**Equus caballus N-acetylgalactosamine-6-sulfatase (GALNS)**

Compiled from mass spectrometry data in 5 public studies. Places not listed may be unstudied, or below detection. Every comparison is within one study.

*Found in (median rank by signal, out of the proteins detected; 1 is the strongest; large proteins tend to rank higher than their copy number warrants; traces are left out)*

myofibroblasts	#510 of 3200 (1 study)
deep digital flexor tendon	#1200 of 3900 (1 study)
left atrium	#1200 of 3100 (1 study)
articular cartilage	#1200 of 3000 (1 study)
superficial digital flexor tendon	#1500 of 4600 (1 study)
common digital extensor tendon	#1500 of 3800 (1 study)
endometrium	#1200 of 2000 (1 study)
right atrium	#1600 of 3000 (1 study)